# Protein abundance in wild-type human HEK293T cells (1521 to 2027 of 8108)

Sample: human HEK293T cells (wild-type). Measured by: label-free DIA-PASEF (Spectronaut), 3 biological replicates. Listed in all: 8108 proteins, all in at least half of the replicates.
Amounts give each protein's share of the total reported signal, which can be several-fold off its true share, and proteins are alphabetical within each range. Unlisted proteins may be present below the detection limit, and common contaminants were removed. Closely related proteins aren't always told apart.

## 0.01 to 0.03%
• AAAS (Aladin)
• AARS2 (Alanine--tRNA ligase, mitochondrial)
• AARSD1 (Alanyl-tRNA editing protein Aarsd1)
• AATF (Protein AATF)
• ABI1 (Abl interactor 1)
• ACADVL (Very long-chain specific acyl-CoA dehydrogenase, mitochondrial)
• ACOT9 (Acyl-coenzyme A thioesterase 9, mitochondrial)
• ACYP1 (Acylphosphatase-1)
• ADD3 (Gamma-adducin)
• AFDN (Afadin, adherens junction formation factor)
• AGK (Acylglycerol kinase, mitochondrial)
• AGPS (Alkyldihydroxyacetonephosphate synthase, peroxisomal)
• AHCYL1 (S-adenosylhomocysteine hydrolase-like protein 1)
• AKAP8 (A-kinase anchor protein 8)
• ALDH16A1 (Aldehyde dehydrogenase family 16 member A1)
• ALDH1A2 (Retinal dehydrogenase 2)
• ALDH1L2 (Mitochondrial 10-formyltetrahydrofolate dehydrogenase)
• ALDH6A1 (Methylmalonate-semialdehyde/malonate-semialdehyde dehydrogenase [acylating], mitochondrial)
• AMOT (Angiomotin)
• AMPD2 (AMP deaminase 2)
• ANAPC7 (Anaphase-promoting complex subunit 7)
• ANKHD1 (Ankyrin repeat and KH domain-containing protein 1)
• ANXA7 (Annexin A7)
• AP2A1 (AP-2 complex subunit alpha-1)
• AP2A2 (AP-2 complex subunit alpha-2)
• APPL1 (DCC-interacting protein 13-alpha)
• ARAP1 (Arf-GAP with Rho-GAP domain, ANK repeat and PH domain-containing protein 1)
• ARHGEF1 (Rho guanine nucleotide exchange factor 1)
• ARL2 (ADP-ribosylation factor-like protein 2)
• ARL8B (ADP-ribosylation factor-like protein 8B)
• ARPC2 (Actin-related protein 2/3 complex subunit 2)
• ASPSCR1 (Tether containing UBX domain for GLUT4)
• ASRGL1 (Isoaspartyl peptidase/L-asparaginase)
• ASS1 (Argininosuccinate synthase)
• ATG7 (Ubiquitin-like modifier-activating enzyme ATG7)
• ATP5ME (ATP synthase F(0) complex subunit e, mitochondrial)
• ATP5PF (ATP synthase peripheral stalk subunit F6, mitochondrial)
• ATP6V0D1 (V-type proton ATPase subunit d 1)
• ATXN2 (Ataxin 2)
• B2R514 (COP9 signalosome complex subunit 6)
• B4DH07 (Pitrilysin metalloproteinase 1)
• BAG2 (BAG family molecular chaperone regulator 2)
• BCKDK (Branched-chain alpha-ketoacid dehydrogenase kinase)
• BRD4 (Bromodomain-containing protein 4)
• BSG (Basigin)
• BUD31 (Protein BUD31 homolog)
• BZW2 (eIF5-mimic protein 1)
• CAMK2G (Calcium/calmodulin-dependent protein kinase type II subunit gamma)
• CAPN2 (Calpain-2 catalytic subunit)
• CAPNS1 (Calpain small subunit 1)
• CBFB (Core-binding factor subunit beta)
• CBX1 (Chromobox protein homolog 1)
• CCDC25 (Coiled-coil domain-containing protein 25)
• CCDC43 (Coiled-coil domain-containing protein 43)
• CCNB1 (G2/mitotic-specific cyclin-B1)
• CD2AP (CD2-associated protein)
• CD2BP2 (CD2 antigen cytoplasmic tail-binding protein 2)
• CD81 (CD81 antigen)
• CDC40 (Pre-mRNA-processing factor 17)
• CDK4 (Cyclin-dependent kinase 4)
• CDV3 (Protein CDV3 homolog)
• CEBPZ (CCAAT/enhancer-binding protein zeta)
• CELF1 (CUG triplet repeat, RNA binding protein 1, isoform CRA_c)
• CEP170 (Centrosomal protein of 170 kDa)
• CHAF1A (Chromatin assembly factor 1 subunit A)
• CHAF1B (Chromatin assembly factor 1 subunit B)
• CHEK2 (Serine/threonine-protein kinase Chk2)
• CHLSN (Protein cholesin)
• CHMP4B (Charged multivesicular body protein 4b)
• CIAO1 (Probable cytosolic iron-sulfur protein assembly protein CIAO1)
• CKS1B (Cyclin-dependent kinases regulatory subunit 1)
• CLINT1 (Clathrin interactor 1)
• CLPX (ATP-dependent clpX-like chaperone, mitochondrial)
• CMBL (Carboxymethylenebutenolidase homolog)
• CNBP (CCHC-type zinc finger nucleic acid binding protein)
• COIL (Coilin)
• CORO1B (Coronin-1B)
• CORO7 (Coronin-7)
• COX5A (Cytochrome c oxidase subunit 5A, mitochondrial)
• CPSF7 (Cleavage and polyadenylation specificity factor subunit 7)
• CPT2 (Carnitine O-palmitoyltransferase 2, mitochondrial)
• CREBBP (CREB-binding protein)
• CRK (Adapter molecule crk)
• CRNKL1 (Crooked neck-like protein 1)
• CUL2 (Cullin-2)
• CWC15 (Spliceosome-associated protein CWC15 homolog)
• CWF19L1 (CWF19-like protein 1)
• CYC1 (Cytochrome c1, heme protein, mitochondrial)
• CZIB (CXXC motif containing zinc binding protein)
• DBR1 (Lariat debranching enzyme)
• DBT (Lipoamide acyltransferase component of branched-chain alpha-keto acid dehydrogenase complex, mitochondrial)
• DCAF1 (DDB1- and CUL4-associated factor 1)
• DCAF7 (DDB1- and CUL4-associated factor 7)
• DCTN4 (Dynactin subunit 4)
• DCUN1D5 (DCN1-like protein 5)
• DDI2 (Protein DDI1 homolog 2)
• DDX23 (Probable ATP-dependent RNA helicase DDX23)
• DDX27 (Probable ATP-dependent RNA helicase DDX27)
• DDX41 (Probable ATP-dependent RNA helicase DDX41)
• DDX42 (ATP-dependent RNA helicase DDX42)
• DDX47 (Probable ATP-dependent RNA helicase DDX47)
• DDX56 (Probable ATP-dependent RNA helicase DDX56)
• DECR1 (2,4-dienoyl-CoA reductase [(3E)-enoyl-CoA-producing], mitochondrial)
• DHPS (Deoxyhypusine synthase)
• DHX16 (Pre-mRNA-splicing factor ATP-dependent RNA helicase DHX16)
• DHX36 (ATP-dependent DNA/RNA helicase DHX36)
• DHX38 (Pre-mRNA-splicing factor ATP-dependent RNA helicase PRP16)
• DOCK7 (Dedicator of cytokinesis protein 7)
• DPF2 (Zinc finger protein ubi-d4)
• DSTN (Destrin)
• DTD1 (D-aminoacyl-tRNA deacylase 1)
• DUS2 (tRNA-dihydrouridine(20) synthase [NAD(P)+]-like)
• DYNLT1 (Dynein light chain Tctex-type 1)
• ECH1 (Delta(3,5)-Delta(2,4)-dienoyl-CoA isomerase, mitochondrial)
• EEA1 (Early endosome antigen 1)
• EFHD2 (EF-hand domain-containing protein D2)
• EHD4 (EH domain-containing protein 4)
• EIF1B (Eukaryotic translation initiation factor 1b)
• EIF2B2 (Translation initiation factor eIF2B subunit beta)
• EIPR1 (EARP and GARP complex-interacting protein 1)
• ELOC (Elongin-C)
• ELP3 (Elongator complex protein 3)
• EMD (Emerin)
• ENO3 (Beta-enolase)
• ENSA (Alpha-endosulfine)
• ENTR1 (Endosome-associated-trafficking regulator 1)
• EPS15L1 (Epidermal growth factor receptor substrate 15-like 1)
• ERP44 (Endoplasmic reticulum resident protein 44)
• ESYT2 (Extended synaptotagmin-2)
• EXOC4 (Exocyst complex component 4)
• EXOC5 (Exocyst complex component 5)
• EXOC7 (Exocyst complex component 7)
• EXOC8 (Exocyst complex component 8)
• FAF2 (FAS-associated factor 2)
• FAHD1 (Oxaloacetate tautomerase FAHD1, mitochondrial)
• FAM50A (Protein FAM50A)
• FDPS (Farnesyl pyrophosphate synthase)
• FERMT2 (Fermitin family homolog 2)
• FLNC (Filamin-C)
• FLYWCH1 (FLYWCH-type zinc finger-containing protein 1)
• FN3KRP (Ketosamine-3-kinase)
• FNTA (Protein farnesyltransferase/geranylgeranyltransferase type-1 subunit alpha)
• FXR1 (RNA-binding protein FXR1)
• GADD45GIP1 (Large ribosomal subunit protein mL64)
• GALM (Galactose mutarotase)
• GAR1 (H/ACA ribonucleoprotein complex subunit 1)
• GATAD2A (Transcriptional repressor p66-alpha)
• GATAD2B (Transcriptional repressor p66-beta)
• GATD3 (Glutamine amidotransferase-like class 1 domain-containing protein 3, mitochondrial)
• GBE1 (1,4-alpha-glucan-branching enzyme)
• GBF1 (Golgi-specific brefeldin A-resistance guanine nucleotide exchange factor 1)
• GCLM (Glutamate--cysteine ligase regulatory subunit)
• GEMIN2 (Gem-associated protein 2)
• GET3 (ATPase GET3)
• GFUS (GDP-L-fucose synthase)
• GINS1 (DNA replication complex GINS protein PSF1)
• GLB1 (Beta-galactosidase)
• GMPPA (Mannose-1-phosphate guanylyltransferase regulatory subunit alpha)
• GNA13 (Guanine nucleotide-binding protein subunit alpha-13)
• GNAI2 (Guanine nucleotide-binding protein G(i) subunit alpha-2)
• GNB2 (Guanine nucleotide-binding protein G(I)/G(S)/G(T) subunit beta-2)
• GNL1 (Guanine nucleotide-binding protein-like 1)
• GNS (N-acetylglucosamine-6-sulfatase)
• GSPT2 (Eukaryotic peptide chain release factor GTP-binding subunit ERF3B)
• GSTZ1 (maleylacetoacetate isomerase)
• GTF2A1 (Transcription initiation factor IIA subunit 1)
• GTF2F2 (General transcription factor IIF subunit 2)
• GTF3C1 (General transcription factor 3C polypeptide 1)
• GTPBP1 (GTP-binding protein 1)
• GTPBP4 (GTP-binding protein 4)
• HADH (Hydroxyacyl-coenzyme A dehydrogenase, mitochondrial)
• HDAC1 (Histone deacetylase 1)
• HEBP1 (Heme-binding protein 1)
• HEL-176 (Epididymis luminal protein 176)
• HGH1 (Protein HGH1 homolog)
• HIRIP3 (HIRA-interacting protein 3)
• HK2 (Hexokinase-2)
• HPF1 (Histone PARylation factor 1)
• HYPK (Huntingtin-interacting protein K)
• IFT27 (Intraflagellar transport protein 27 homolog)
• ILKAP (Integrin-linked kinase-associated serine/threonine phosphatase 2C)
• IMPA1 (Inositol monophosphatase 1)
• IQGAP2 (IQ motif containing GTPase activating protein 2, isoform CRA_b)
• ISOC2 (Isochorismatase domain-containing protein 2)
• IWS1 (Protein IWS1 homolog)
• JMJD6 (Bifunctional arginine demethylase and lysyl-hydroxylase JMJD6)
• JUP (Junction plakoglobin)
• K4EN11 (GAPDH)
• KIAA1033 (KIAA1033 protein)
• KPNA1 (Importin subunit alpha-5)
• KPNA4 (Importin subunit alpha-3)
• KRT18 (Keratin, type I cytoskeletal 18)
• L2HGDH (L-2-hydroxyglutarate dehydrogenase, mitochondrial)
• LAMP2 (Lysosome-associated membrane glycoprotein 2)
• LARP7 (La-related protein 7)
• LETM1 (Mitochondrial proton/calcium exchanger protein)
• LGMN (Legumain)
• LIG3 (DNA ligase 3)
• LIMA1 (LIM domain and actin-binding protein 1)
• LIN28B (Protein lin-28 homolog B)
• LLGL1 (Lethal(2) giant larvae protein homolog 1)
• LRBA (LPS responsive beige-like anchor protein)
• LSM1 (U6 snRNA-associated Sm-like protein LSm1)
• LSM7 (U6 snRNA-associated Sm-like protein LSm7)
• LYRM7 (Complex III assembly factor LYRM7)
• MAGED2 (Melanoma-associated antigen D2)
• MAIP1 (m-AAA protease-interacting protein 1, mitochondrial)
• MAPK14 (Mitogen-activated protein kinase 14)
• MAPRE2 (Microtubule-associated protein RP/EB family member 2)
• MEPCE (7SK snRNA methylphosphate capping enzyme)
• METAP1 (Methionine aminopeptidase 1)
• MGME1 (Mitochondrial genome maintenance exonuclease 1)
• MGST3 (Glutathione S-transferase 3, mitochondrial)
• MICALL1 (MICAL-like protein 1)
• MOGS (Mannosyl-oligosaccharide glucosidase)
• MORF4L1 (Mortality factor 4-like protein 1)
• MOV10 (Helicase MOV-10)
• MPG (DNA-3-methyladenine glycosylase)
• MPHOSPH10 (U3 small nucleolar ribonucleoprotein protein MPP10)
• MRGBP (MRG/MORF4L-binding protein)
• MRPL11 (Large ribosomal subunit protein uL11m)
• MRPL15 (Large ribosomal subunit protein uL15m)
• MRPL16 (Large ribosomal subunit protein uL16m)
• MRPL21 (Large ribosomal subunit protein bL21m)
• MRPL24 (Large ribosomal subunit protein uL24m)
• MRPL4 (Large ribosomal subunit protein uL4m)
• MRPL40 (Large ribosomal subunit protein mL40)
• MRPL41 (Large ribosomal subunit protein mL41)
• MRPL44 (Large ribosomal subunit protein mL44)
• MRPL47 (Large ribosomal subunit protein uL29m)
• MRPL53 (Large ribosomal subunit protein mL53)
• MRPL9 (Large ribosomal subunit protein bL9m)
• MRPS18B (Small ribosomal subunit protein mS40)
• MRPS21 (Small ribosomal subunit protein bS21m)
• MRPS23 (Small ribosomal subunit protein mS23)
• MRPS25 (Small ribosomal subunit protein mS25)
• MRPS31 (Small ribosomal subunit protein mS31)
• MRPS35 (Small ribosomal subunit protein mS35)
• MRTO4 (mRNA turnover protein 4 homolog)
• MSI2 (RNA-binding protein Musashi homolog 2)
• MTHFS (5-formyltetrahydrofolate cyclo-ligase)
• MTOR (Serine/threonine-protein kinase mTOR)
• MUT (Methylmalonyl-CoA mutase, mitochondrial)
• MYH14 (Myosin-14)
• MYO1B (Unconventional myosin-Ib)
• MYO1C (Unconventional myosin-Ic)
• MYO6 (Unconventional myosin-VI)
• NAA40 (N-alpha-acetyltransferase 40)
• NADK2 (NAD kinase 2, mitochondrial)
• NARS2 (Asparaginyl-tRNA synthetase)
• NCAPD3 (Condensin-2 complex subunit D3)
• NCDN (Neurochondrin)
• NCK1 (SH2/SH3 adapter protein NCK1)
• NDUFS4 (NADH dehydrogenase [ubiquinone] iron-sulfur protein 4, mitochondrial)
• NDUFV1 (NADH dehydrogenase [ubiquinone] flavoprotein 1, mitochondrial)
• NEFM (Neurofilament medium polypeptide)
• NEK9 (Serine/threonine-protein kinase Nek9)
• NELFA (Negative elongation factor A)
• NFU1 (NFU1 iron-sulfur cluster scaffold homolog, mitochondrial)
• NIPSNAP1 (Protein NipSnap homolog 1)
• NIPSNAP2 (Protein NipSnap homolog 2)
• NNT (NAD(P) transhydrogenase, mitochondrial)
• NOC2L (Nucleolar complex protein 2 homolog)
• NOC4L (Nucleolar complex protein 4 homolog)
• NOL6 (Nucleolar protein 6)
• NOLC1 (Nucleolar and coiled-body phosphoprotein 1)
• NOP16 (Nucleolar protein 16)
• NPC2 (NPC intracellular cholesterol transporter 2)
• NR2C2 (Nuclear receptor subfamily 2 group C member 2)
• NRDC (Nardilysin)
• NSA2 (Ribosome biogenesis protein NSA2 homolog)
• NT5C (5'(3')-deoxyribonucleotidase, cytosolic type)
• NT5C2 (Cytosolic purine 5'-nucleotidase)
• NT5DC2 (5'-nucleotidase domain-containing protein 2)
• NTMT1 (N-terminal Xaa-Pro-Lys N-methyltransferase 1)
• NUBP2 (Cytosolic Fe-S cluster assembly factor NUBP2)
• NUCB2 (Nucleobindin-2)
• NUDCD1 (NudC domain-containing protein 1)
• NUDCD2 (NudC domain-containing protein 2)
• NUDT1 (Oxidized purine nucleoside triphosphate hydrolase)
• NUDT16L1 (Tudor-interacting repair regulator protein)
• NUP188 (Nucleoporin NUP188)
• NUP58 (Nucleoporin p58/p45)
• NUP88 (Nuclear pore complex protein Nup88)
• NXN (Nucleoredoxin)
• OGFOD1 (Prolyl 3-hydroxylase OGFOD1)
• OGFR (Opioid growth factor receptor)
• OGT (UDP-N-acetylglucosamine--peptide N-acetylglucosaminyltransferase 110 kDa subunit)
• ORC2 (Origin recognition complex subunit 2)
• ORC3 (Origin recognition complex subunit 3)
• ORC4 (Origin recognition complex subunit 4)
• ORC5 (Origin recognition complex subunit 5)
• OSBPL11 (Oxysterol-binding protein-related protein 11)
• OSBPL9 (Oxysterol-binding protein-related protein 9)
• OSGEP (tRNA N6-adenosine threonylcarbamoyltransferase)
• OSTF1 (Osteoclast-stimulating factor 1)
• PAFAH1B2 (Platelet-activating factor acetylhydrolase IB subunit alpha2)
• PAXX (Protein PAXX)
• PDCD6 (Programmed cell death protein 6)
• PDXP (Chronophin)
• PES1 (Pescadillo homolog)
• PFDN4 (Prefoldin subunit 4)
• PGAM5 (Serine/threonine-protein phosphatase PGAM5, mitochondrial)
• PGLS (6-phosphogluconolactonase)
• PIR (Pirin)
• PLAA (Phospholipase A-2-activating protein)
• PLEC (Plectin)
• PLPBP (Pyridoxal phosphate homeostasis protein)
• PM20D2 (Xaa-Arg dipeptidase)
• PNN (Pinin)
• PNPO (Pyridoxine-5'-phosphate oxidase)
• POGZ (Pogo transposable element with ZNF domain)
• POLD3 (DNA polymerase delta subunit 3)
• POLDIP2 (Polymerase delta-interacting protein 2)
• POLR1C (DNA-directed RNA polymerases I and III subunit RPAC1)
• POLR2E (DNA-directed RNA polymerases I, II, and III subunit RPABC1)
• POLR2I (DNA-directed RNA polymerase II subunit RPB9)
• POLR3A (DNA-directed RNA polymerase III subunit RPC1)
• POLRMT (DNA-directed RNA polymerase, mitochondrial)
• POTEF (POTE ankyrin domain family member F)
• PPIG (Peptidyl-prolyl cis-trans isomerase G)
• PPME1 (Protein phosphatase methylesterase 1)
• PPP1CB (Serine/threonine-protein phosphatase PP1-beta catalytic subunit)
• PPP1R10 (Serine/threonine-protein phosphatase 1 regulatory subunit 10)
• PPP2R5D (Serine/threonine-protein phosphatase 2A 56 kDa regulatory subunit delta isoform)
• PPP3CB (Serine/threonine-protein phosphatase 2B catalytic subunit beta isoform)
• PPP4R3A (Serine/threonine-protein phosphatase 4 regulatory subunit 3A)
• PPP6C (Serine/threonine-protein phosphatase 6 catalytic subunit)
• PPWD1 (Peptidylprolyl isomerase domain and WD repeat-containing protein 1)
• PQBP1 (Polyglutamine-binding protein 1)
• PRCC (Proline-rich protein PRCC)
• PRIM2 (DNA primase large subunit)
• PRKAR1A (cAMP-dependent protein kinase type I-alpha regulatory subunit)
• PRKRA (Interferon-inducible double-stranded RNA-dependent protein kinase activator A)
• PRR12 (Proline-rich protein 12)
• PSMG1 (Proteasome assembly chaperone 1)
• PTGR2 (Prostaglandin reductase 2)
• PTK7 (Inactive tyrosine-protein kinase 7)
• PUS7 (Pseudouridylate synthase 7 homolog)
• PWP2 (Periodic tryptophan protein 2 homolog)
• Q9HBB9 (HC56)
• QKI (KH domain-containing RNA-binding protein QKI)
• QNG1 (Queuosine 5'-phosphate N-glycosylase/hydrolase)
• RAB14 (Ras-related protein Rab-14)
• RAB1B (RAB1B protein)
• RAB3GAP1 (Rab3 GTPase-activating protein catalytic subunit)
• RAB8A (Ras-related protein Rab-8A)
• RAC1 (Ras-related C3 botulinum toxin substrate 1)
• RANBP2 (E3 SUMO-protein ligase RanBP2)
• RBBP4 (Histone-binding protein RBBP4)
• RBBP5 (Retinoblastoma-binding protein 5)
• RBFOX2 (RNA binding protein fox-1 homolog 2)
• RBM15 (RNA-binding protein 15)
• RBM22 (Pre-mRNA-splicing factor RBM22)
• RBM28 (RNA-binding protein 28)
• RBM3 (RNA-binding protein 3)
• RBM42 (RNA-binding protein 42)
• RBMS1 (RNA binding motif single stranded interacting protein 1 isoform 2)
• RCL1 (RNA 3'-terminal phosphate cyclase-like protein)
• RELA (Transcription factor p65)
• RFC1 (Replication factor C subunit 1)
• RFC4 (Replication factor C subunit 4)
• RHOA (Transforming protein RhoA)
• RIC8A (Chaperone Ric-8A)
• RIDA (2-iminobutanoate/2-iminopropanoate deaminase)
• RIOK1 (Serine/threonine-protein kinase RIO1)
• RIOX2 (Ribosomal oxygenase 2)
• RNASEH2A (Ribonuclease H2 subunit A)
• RNF114 (E3 ubiquitin-protein ligase RNF114)
• RPA3 (Replication protein A 14 kDa subunit)
• RPF2 (Ribosome production factor 2 homolog)
• RPLP0P6 (Putative ribosomal protein uL10-like)
• RPS6KA1 (Ribosomal protein S6 kinase alpha-1)
• RPTOR (Regulatory-associated protein of mTOR)
• RRM2 (Ribonucleoside-diphosphate reductase subunit M2)
• SAMHD1 (Deoxynucleoside triphosphate triphosphohydrolase SAMHD1)
• SARS2 (Serine--tRNA ligase, mitochondrial)
• SART1 (U4/U6.U5 tri-snRNP-associated protein 1)
• SBDS (Ribosome maturation protein SBDS)
• SCLY (Selenocysteine lyase)
• SCRIB (Protein scribble homolog)
• SCRN1 (Secernin-1)
• SCRN3 (Secernin-3)
• SCYL1 (N-terminal kinase-like protein)
• SCYL2 (SCY1-like protein 2)
• SEC16A (Protein transport protein Sec16A)
• SEC23B (Protein transport protein Sec23B)
• SEC24B (Protein transport protein Sec24B)
• SEC24D (Protein transport protein Sec24D)
• SENP3 (Sentrin-specific protease 3)
• SESN2 (Sestrin-2)
• SH3GL2 (Endophilin-A1)
• SH3GLB1 (Endophilin-B1)
• SIN3A (Paired amphipathic helix protein Sin3a)
• SLC25A1 (Tricarboxylate transport protein, mitochondrial)
• SLC25A11 (Mitochondrial 2-oxoglutarate/malate carrier protein)
• SLC25A4 (ADP/ATP translocase 1)
• SLK (STE20-like serine/threonine-protein kinase)
• SMARCE1 (SWI/SNF-related matrix-associated actin-dependent regulator of chromatin subfamily E member 1)
• SMC1A (Structural maintenance of chromosomes protein 1A)
• SNRPD2 (Small nuclear ribonucleoprotein Sm D2)
• SNX3 (Sorting nexin-3)
• SPIN1 (Spindlin-1)
• SPR (Sepiapterin reductase)
• SRP14 (Signal recognition particle 14 kDa protein)
• SRP19 (Signal recognition particle 19 kDa protein)
• SRPK2 (SRSF protein kinase 2)
• SRSF2 (Serine/arginine-rich splicing factor 2)
• SSR4 (Translocon-associated protein subunit delta)
• STAM (Signal transducing adapter molecule 1)
• STEEP1 (STING ER exit protein)
• STK25 (Serine/threonine-protein kinase 25)
• STK39 (non-specific serine/threonine protein kinase)
• STX5 (Syntaxin-5)
• STXBP3 (Syntaxin-binding protein 3)
• SUPT6H (Transcription elongation factor SPT6)
• SUPV3L1 (ATP-dependent RNA helicase SUPV3L1, mitochondrial)
• TACO1 (Translational activator of cytochrome c oxidase 1)
• TBL1XR1 (F-box-like/WD repeat-containing protein TBL1XR1)
• TBRG4 (FAST kinase domain-containing protein 4)
• TELO2 (Telomere length regulation protein TEL2 homolog)
• TFCP2 (Alpha-globin transcription factor CP2)
• TFG (Protein TFG)
• TFIP11 (Tuftelin-interacting protein 11)
• THOC1 (THO complex subunit 1)
• TIMM8B (Mitochondrial import inner membrane translocase subunit Tim8 B)
• TK1 (Thymidine kinase, cytosolic)
• TLE3 (TLE family member 3, transcriptional corepressor)
• TMEM263 (Transmembrane protein 263)
• TMSB15A/TMSB15B/TMSB15C (Thymosin beta-15A)
• TOMM70 (Mitochondrial import receptor subunit TOM70)
• TP53BP1 (TP53-binding protein 1)
• TPP2 (Tripeptidyl-peptidase 2)
• TRIM33 (Tripartite motif-containing 33, isoform CRA_a)
• TRIP12 (E3 ubiquitin-protein ligase)
• TRMT61A (tRNA (adenine(58)-N(1))-methyltransferase catalytic subunit TRMT61A)
• TRRAP (Transformation/transcription domain associated protein)
• TSEN15 (tRNA-splicing endonuclease subunit Sen15)
• TSNAX (Translin-associated protein X)
• TXLNA (Alpha-taxilin)
• TXNDC12 (Thioredoxin domain-containing protein 12)
• UBAP2 (Ubiquitin-associated protein 2)
• UBE2V2 (Ubiquitin-conjugating enzyme E2 variant 2)
• UBFD1 (Ubiquitin domain-containing protein UBFD1)
• UBQLN2 (Ubiquilin-2)
• UBR4 (E3 ubiquitin-protein ligase UBR4)
• UBXN7 (UBX domain-containing protein 7)
• UFL1 (E3 UFM1-protein ligase 1)
• UGP2 (UTP--glucose-1-phosphate uridylyltransferase)
• UPF2 (Regulator of nonsense transcripts 2)
• UPF3B (Regulator of nonsense transcripts 3B)
• UQCRH (Cytochrome b-c1 complex subunit 6, mitochondrial)
• USP13 (Ubiquitin carboxyl-terminal hydrolase 13)
• USP24 (Ubiquitin carboxyl-terminal hydrolase 24)
• UTP20 (Small subunit processome component 20 homolog)
• VAC14 (Protein VAC14 homolog)
• VDAC3 (Non-selective voltage-gated ion channel VDAC3)
• VIRMA (Protein virilizer homolog)
• VPS45 (Vacuolar protein sorting-associated protein 45)
• VPS4A (Vacuolar protein sorting-associated protein 4A)
• VRK1 (Serine/threonine-protein kinase VRK1)
• WAPL (Wings apart-like protein homolog)
• WASHC5 (WASH complex subunit 5)
• WDR26 (WD repeat domain 26)
• WDR4 (tRNA (guanine-N(7)-)-methyltransferase non-catalytic subunit WDR4)
• WDR44 (WD repeat-containing protein 44)
• WDR82 (WD repeat-containing protein 82)
• XAB2 (Pre-mRNA-splicing factor SYF1)
• XPO4 (Exportin-4)
• XPO7 (Exportin-7)
• YLPM1 (YLP motif-containing protein 1)
• YTHDC2 (3'-5' RNA helicase YTHDC2)
• YTHDF3 (YTH domain-containing family protein 3)
• ZC3H11A (Zinc finger CCCH domain-containing protein 11A)
• ZC3H14 (Zinc finger CCCH domain-containing protein 14)
• ZC3H4 (Zinc finger CCCH domain-containing protein 4)
• ZC3HAV1L (Zinc finger CCCH-type antiviral protein 1-like)
• ZCCHC3 (Zinc finger CCHC domain-containing protein 3)
• ZFR (Zinc finger RNA-binding protein)
• ZNRD2 (Protein ZNRD2)
• ZRANB2 (Zinc finger Ran-binding domain-containing protein 2)

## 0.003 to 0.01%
• ANK3 (Ankyrin-3)
• BAG5 (BAG family molecular chaperone regulator 5)
• CAP2 (Adenylyl cyclase-associated protein 2)
• CWC27 (Spliceosome-associated protein CWC27 homolog)
• IPO11 (Importin-11)
• LACTB2 (Endoribonuclease LACTB2)
• MED23 (Mediator of RNA polymerase II transcription subunit 23)
• MFAP1 (Microfibrillar-associated protein 1)
• MVD (Diphosphomevalonate decarboxylase)
• PI4KA (Phosphatidylinositol 4-kinase alpha)
• PLBD2 (Putative phospholipase B-like 2)
• PLOD1 (Procollagen-lysine,2-oxoglutarate 5-dioxygenase 1)
• PSMD9 (26S proteasome non-ATPase regulatory subunit 9)
• RAD21 (Double-strand-break repair protein rad21 homolog)
• SETD1A (Histone-lysine N-methyltransferase SETD1A)
• SETD7 (Histone-lysine N-methyltransferase SETD7)
• SHMT1 (Serine hydroxymethyltransferase, cytosolic)
• SKIC2 (Superkiller complex protein 2)
• SPART (Spartin)
• TERF2IP (Telomeric repeat-binding factor 2-interacting protein 1)
• TOP2B (DNA topoisomerase 2-beta)
• TRMT1 (tRNA (guanine(26)-N(2))-dimethyltransferase)
• UBE2E1 (Ubiquitin-conjugating enzyme E2 E1)
• UBE3C (Ubiquitin-protein ligase E3C)
• VAPA (Vesicle-associated membrane protein-associated protein A)
• WBP11 (WW domain-binding protein 11)